**Homo sapiens Indoleamine 2,3-dioxygenase 1 (IDO1)**

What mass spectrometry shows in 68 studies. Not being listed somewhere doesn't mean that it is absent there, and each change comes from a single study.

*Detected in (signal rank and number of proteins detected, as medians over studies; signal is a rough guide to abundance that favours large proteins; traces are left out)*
- mature monocyte-derived dendritic cells: rank 120 of 3800 (1 study)
- mature monocyte-derived dendritic cells (Homo sapiens with human herpesvirus 1): rank 120 of 3800 (1 study)
- macrophages: rank 130 of 3600 (2 studies, 110 to 150)
- mature monocyte-derived dendritic cells (Homo sapiens with human herpesvirus 2): rank 140 of 3800 (1 study)
- monocyte-derived mature dendritic cells: rank 140 of 3900 (1 study)
- monocyte-derived mature dendritic cells (Homo sapiens with Human alphaherpesvirus 1): rank 150 of 3900 (1 study)
- monocyte-derived mature dendritic cells (Homo sapiens with Human alphaherpesvirus 2): rank 150 of 3900 (1 study)
- monocyte-derived macrophages: rank 190 of 3100 (5 studies, 110 to 860)
- upper respiratory tract swabs (Homo sapiens with Severe acute respiratory syndrome coronavirus 2): rank 440 of 1200 (1 study)
- head and neck squamous cell carcinoma tumor: rank 1300 of 9200 (1 study)
- pleura: rank 1200 of 5500 (1 study)
- tumor interstitial fluid: rank 770 of 2200 (1 study)
- placenta: rank 940 of 2500 (1 study)
- THP-1 macrophages: rank 1400 of 4800 (3 studies, 1200 to 2800)
- iPSC-derived macrophages: rank 1500 of 5300 (1 study)
- nasal secretions: rank 800 of 1400 (1 study)
- anterior lens capsule: rank 1600 of 5500 (1 study)
- SK-OV-3 cells: rank 1500 of 3900 (2 studies, 850 to 2000)
- cardiac endothelial cells: rank 2300 of 8400 (1 study)
- placental villi (Homo sapiens with Zika virus): rank 1600 of 3200 (1 study)
- placental villi: rank 1700 of 3200 (1 study)
- endometrium: rank 2100 of 4000 (1 study)
- embryoid bodies: rank 3400 of 9500 (1 study)
- aortic endothelial cells: rank 3300 of 8600 (1 study)
- tumor: rank 2900 of 6200 (1 study)
- colorectal tumor: rank 3700 of 10000 (1 study)
- H9 embryonic stem cells: rank 2700 of 4600 (1 study)
- lung: rank 3600 of 8300 (2 studies, 3300 to 3900)
- DLD-1 cells: rank 2800 of 4600 (1 study)
- iPSC-derived cardiomyocyte differentiation culture: rank 3000 of 4400 (1 study)
- induced pluripotent stem cells: rank 4000 of 7900 (8 studies, middle half 3600 to 4600)
- ovarian tumor: rank 4300 of 7700 (2 studies, 4000 to 4600)
- liver metastasis: rank 4200 of 7000 (1 study)
- BT-549 cells: rank 4500 of 7000 (1 study)
- iPSC-derived endothelial cells: rank 4500 of 6700 (1 study)
- A549 cells: rank 4900 of 7700 (2 studies, 3500 to 6400)
- embryonic stem cells: rank 5300 of 8100 (2 studies, 4900 to 5800)

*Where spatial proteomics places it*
- cytosol: NCI-H2009 cells

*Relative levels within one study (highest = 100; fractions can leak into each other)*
- BT-549 cells 100, HCC1954 cells 28, HCC1569 cells 18, HCC70 cells 15, down to SK-BR-3 cells 11
- embryonic stem cells 100, foreskin fibroblasts 17, embryoid bodies 15

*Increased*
- human A549 lung epithelial cells carrying an ISG15-promoter Renilla reporter (AIR cells); IFN-beta deltaS13 10x vs mock: quantified only in dS13 IFNb 10x (n=3)
- concentrated conditioned medium of human bone marrow-derived multipotent stromal cells cultured in serum-free medium; IFN-gamma vs untreated: quantified only in IFN-gamma (n=4)
- concentrated conditioned medium of human bone marrow-derived multipotent stromal cells cultured in serum-free medium; CHIR99021 plus IFN-gamma vs untreated: quantified only in CHIR + IFN-gamma (n=4)
- concentrated conditioned medium of human bone marrow-derived multipotent stromal cells cultured in serum-free medium; CHIR99021 plus IFN-gamma vs IFN-gamma alone: 3.1-fold (n=4)
- human Calu-3 lung adenocarcinoma cells; ancestral SARS-CoV-2 (3 days) vs UV-inactivated ancestral virus: 3.3-fold (n=3)
- human Calu-3 lung adenocarcinoma cells; ancestral SARS-CoV-2 (3 days) vs not infected: 3.3-fold (n=3)
- human Calu-3 lung adenocarcinoma cells; alpha variant SARS-CoV-2 (3 days) vs not infected: 2.7-fold (n=3)
- human Calu-3 lung adenocarcinoma cells; ancestral SARS-CoV-2 (7 days) vs UV-inactivated ancestral virus: 1.9-fold (n=3); this study has 2 more such comparisons
- colorectal cancer patient-derived organoid cells expanded in culture; interferon gamma (600 ng/ml, 48 h) vs DMSO vehicle control: 41-fold (n=3)
- macrophages differentiated from human induced pluripotent stem cells; IFNγ plus LPS (48 h) vs untreated: quantified only in M1 IFNγ+LPS (n=3)
- macrophages differentiated from human induced pluripotent stem cells; IFNγ plus LPS vs IL-4 (48 h): quantified only in M1 IFNγ+LPS (n=3)
- human iPSC-derived macrophages (KOLF2 line) differentiated in culture; LPS (6 h) vs unstimulated: 9.7-fold (n=3)
- human iPSC-derived macrophages (KOLF2 line) differentiated in culture; LPS (24 h) vs unstimulated: 6.9-fold (n=3)
- cultured human kidney endothelial cells; interferon gamma vs untreated: 390-fold (n=3)
- cultured human liver endothelial cells; interferon gamma vs untreated: 67-fold (n=3)
- cultured human lung endothelial cells; interferon gamma vs untreated: 710-fold (n=3)
- surface proteins of human monocyte-derived macrophages differentiated in culture from CD14+ blood monocytes; interferon gamma (M1 polarisation) vs M-CSF-only control: 74-fold (n=2)
- in vitro polarized macrophages derived from blood monocytes of healthy donors; M1 polarization (LPS + IFN-gamma) vs M2 polarization (IL-4 + IL-13): 2900-fold (n=3)
- primary human nasal epithelial cells differentiated at air-liquid interface; SARS-CoV-2 infection (72 h) vs mock infection: 5.4-fold (n=6)
- human NCI-H1944 lung adenocarcinoma cells; IFN-γ (24 h) vs no IFN-γ, both with negative control siRNA: 4-fold (n=3)
- human NCI-H1944 lung adenocarcinoma cells; IFN-γ (48 h) vs no IFN-γ, both with negative control siRNA: 4.2-fold (n=3)
- human NCI-H1944 lung adenocarcinoma cells; IFN-γ (24 h) vs no IFN-γ, both with PTP4A1 siRNA: 4.2-fold (n=3)
- human NCI-H1944 lung adenocarcinoma cells; IFN-γ (48 h) vs no IFN-γ, both with PTP4A1 siRNA: 3.9-fold (n=3)
- human PC3 prostate cancer cells vs human RWPE-1 benign prostate epithelial cells; PC3 prostate cancer cells vs benign RWPE-1 cells, both in MEM: quantified only in PC3 (n=3)
- human RC-K8 lymphoma cell clones; ZNF217 knockout vs wild type: 3.8-fold (n=4)
- human SKOV3-IP1 ovarian cancer cells; 500 nM decitabine vs untreated: 2.3-fold (n=3)
- PMA-differentiated human THP-1 cells expressing dCas9-KRAB (CRISPRi); LPS (100 ng/ml, 8 h) vs unstimulated: 8.7-fold (n=6)
- PMA-differentiated human THP-1 macrophages; heat-inactivated MVA (12 h) vs mock-infected (12 h): 17-fold (n=2)
- PMA-differentiated human THP-1 macrophages; LPS + IFNγ (48 h) vs PBS control: 70-fold (n=4)

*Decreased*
- 10-week cortical organoids differentiated from human induced pluripotent stem cells vs human induced pluripotent stem cells (UCLiOO017-A-1 line); cortical organoids (IDMA medium) vs undifferentiated iPSCs: quantified only in iPSC (n=3)
- embryoid bodies differentiated from human hi12 iPSCs vs human hi12 induced pluripotent stem cells; embryoid bodies vs iPSCs: 3.4-fold (n=3)
- embryoid bodies differentiated from human H9 embryonic stem cells vs human H9 embryonic stem cells; embryoid body differentiation vs undifferentiated stem cells: 2.5-fold (n=3)
- embryoid bodies differentiated from human HS980 embryonic stem cells vs human HS980 embryonic stem cells; embryoid body differentiation vs undifferentiated stem cells: 6.6-fold (n=3)
- human HCC827 lung adenocarcinoma cells; gefitinib-resistant HCC827/GR vs parental HCC827: quantified only in HCC827 parental (n=3)
- human hiPSC-derived Ngn2-induced neurons vs human hiPSCs; Ngn2-induced neurons (18 days) vs hiPSCs: 7.1-fold (n=2)
- H9 human embryonic stem cells differentiating into induced neurons by NGN2 induction; day 1 vs day 0 of neuronal differentiation: 2-fold (n=2)
- H9 human embryonic stem cells differentiating into induced neurons by NGN2 induction; day 2 vs day 0 of neuronal differentiation: 4.5-fold (n=2)
- H9 human embryonic stem cells differentiating into induced neurons by NGN2 induction; day 4 vs day 0 of neuronal differentiation: 14-fold (n=2)
- H9 human embryonic stem cells differentiating into induced neurons by NGN2 induction; day 6 vs day 0 of neuronal differentiation: 36-fold (n=2); this study has 3 more such comparisons
- human induced pluripotent stem cells differentiated into keratinocytes in culture; day 17 of differentiation vs day 0: quantified only in Day 0 (n=5)
- human KOLF2.1J iPSCs differentiated into neurons in culture; day 3 of neuronal differentiation vs undifferentiated iPSCs: 9.1-fold (n=5)
- human KOLF2.1J iPSCs differentiated into neurons in culture; day 7 of neuronal differentiation vs undifferentiated iPSCs: quantified only in day 0 (n=5)
- human KOLF2.1J iPSCs differentiated into neurons in culture; day 10 of neuronal differentiation vs undifferentiated iPSCs: quantified only in day 0 (n=5)
- human KOLF2.1J iPSCs differentiated into neurons in culture; day 14 of neuronal differentiation vs undifferentiated iPSCs: quantified only in day 0 (n=5); this study has 2 more such comparisons
- human NGN3-inducible iPSC-derived neurons (NGN3m line) differentiated in culture; day 1 vs day 0 of doxycycline-induced NGN3 differentiation: 1.9-fold (n=3)
- human NGN3-inducible iPSC-derived neurons (NGN3m line) differentiated in culture; day 3 vs day 0 of doxycycline-induced NGN3 differentiation: quantified only in Day 0 (n=3)
- human NGN3-inducible iPSC-derived neurons (NGN3m line) differentiated in culture; day 5 vs day 0 of doxycycline-induced NGN3 differentiation: quantified only in Day 0 (n=3)
- human macrophages cultured on type I collagen; M2a vs M1 polarization, both in 2D culture: 330-fold (n=2)
- human macrophages cultured on type I collagen; M2a vs M1 polarization, both in 3D collagen gel: 390-fold (n=2)
- primary human monocyte-derived macrophages differentiated in vitro from blood CD14+ monocytes; M2a (M-CSF, then IL-4 and IL-13) vs M1 (GM-CSF, then LPS and IFN-γ): 580-fold (n=4)
- human monocyte-derived macrophages; metformin vs no metformin, both with IFN-gamma: 1.6-fold (n=8)
- human monocyte-derived M1 macrophages (M-CSF differentiated, then LPS and IFN-γ for 2 days); extracellular ORF8 (48 h) vs mock: 1.7-fold (n=3)
- human pluripotent stem cells differentiating into cerebral organoids; 4 days vs 0 min of differentiation: 2.8-fold (n=4)
- human pluripotent stem cells differentiating into cerebral organoids; 8 days vs 0 min of differentiation: 2.9-fold (n=4)
- PMA-differentiated human THP-1 macrophages stimulated with LPS and IFNγ for 3 h; 2-bromopalmitate vs DMSO vehicle: 7.5-fold (n=3)

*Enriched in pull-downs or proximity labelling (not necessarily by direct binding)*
- streptavidin pull-downs of biotinylated proteins from human MRC-5/hTERT lung fibroblasts expressing TurboID fusions; TYK2-TurboID vs TurboID-GFP-NES, no IFN-α2: quantified only in TYK2 0 min (n=3)

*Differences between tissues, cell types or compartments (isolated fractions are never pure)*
- Homo sapiens; foreskin fibroblasts vs HS980 embryonic stem cells: 6-fold lower (n=3)